# Oryza sativa Os02g0150300 (Os02g0150300 protein) [Q0E3X3]

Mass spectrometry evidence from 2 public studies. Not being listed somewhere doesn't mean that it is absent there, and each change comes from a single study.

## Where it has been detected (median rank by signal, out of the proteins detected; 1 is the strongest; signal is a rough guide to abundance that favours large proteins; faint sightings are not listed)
* seedling	rank 2100 of 4200 (1 study)
* shoot (Oryza sativa with Rhizoctonia solani)	rank 2500 of 4300 (1 study)
* shoot	rank 2700 of 4300 (1 study)

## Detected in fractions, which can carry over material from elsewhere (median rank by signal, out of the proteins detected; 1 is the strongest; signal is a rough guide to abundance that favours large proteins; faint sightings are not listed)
* shoot, extracellular vesicles	rank 1200 of 3900 (1 study)